## DUF26-like protein (24K23.14), Oryza sativa

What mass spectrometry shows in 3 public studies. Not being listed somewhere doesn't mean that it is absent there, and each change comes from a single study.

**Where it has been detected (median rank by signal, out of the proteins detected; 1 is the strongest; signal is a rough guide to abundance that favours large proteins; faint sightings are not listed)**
- seedling [no. 120 of 4200 (1 study)]
- shoot (Oryza sativa with Rhizoctonia solani) [no. 210 of 4300 (1 study)]
- shoot [no. 380 of 4300 (1 study)]
- leaf (Oryza sativa with Schizotetranychus oryzae) [no. 250 of 510 (1 study)]

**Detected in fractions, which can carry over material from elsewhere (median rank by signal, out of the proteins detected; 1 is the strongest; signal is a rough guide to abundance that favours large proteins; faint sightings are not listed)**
- shoot, extracellular vesicles (Oryza sativa with Rhizoctonia solani) [no. 13 of 3300 (1 study)]
- shoot, extracellular vesicles [no. 110 of 3900 (1 study)]

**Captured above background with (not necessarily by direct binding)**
- pull-down from GPX1-overexpressing line vs wild type — pull-downs from native extracts of 2-week-old rice seedlings — 3.1× (n=3)